CHLRE_10g421200v5 (Uncharacterized protein) in Chlamydomonas reinhardtii

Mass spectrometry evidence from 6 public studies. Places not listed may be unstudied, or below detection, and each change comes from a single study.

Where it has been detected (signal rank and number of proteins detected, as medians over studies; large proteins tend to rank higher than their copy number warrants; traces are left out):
cultured cells — no. 1500 of 4400 (4 studies, 1000 to 3400)

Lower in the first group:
very low CO2 (24 h) vs high CO2, in wild type — Chlamydomonas reinhardtii CC-4349 cells grown photoautotrophically — 2.4x (n=6)

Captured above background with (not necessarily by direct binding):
HA-tagged uL5 pull-down (chloramphenicol) vs untagged control pull-down — anti-HA pull-downs from Chlamydomonas reinhardtii cells — 6.9x (n=3)
HA-tagged uS3 pull-down (chloramphenicol) vs wild-type untagged control pull-down — anti-HA pull-downs from Chlamydomonas reinhardtii cells — quantified only in uS3 chloramphenicol (n=3)
uL5c-HA pull-down vs untagged control, both at 25 °C — anti-HA pull-downs of plastid ribosomes (uL5c-HA) from Chlamydomonas reinhardtii CC-1690 cells vs anti-HA pull-downs from Chlamydomonas reinhardtii CC-1690 cells without HA-tagged protein — 12x (n=3)
uL5c-HA pull-down vs untagged control, both after 15 min at 40 °C — anti-HA pull-downs of plastid ribosomes (uL5c-HA) from Chlamydomonas reinhardtii CC-1690 cells vs anti-HA pull-downs from Chlamydomonas reinhardtii CC-1690 cells without HA-tagged protein — 6.5x (n=3)
uL5c-HA pull-down vs untagged control, both after 180 min at 40 °C — anti-HA pull-downs of plastid ribosomes (uL5c-HA) from Chlamydomonas reinhardtii CC-1690 cells vs anti-HA pull-downs from Chlamydomonas reinhardtii CC-1690 cells without HA-tagged protein — quantified only in L5-HA 180 min heat (n=3)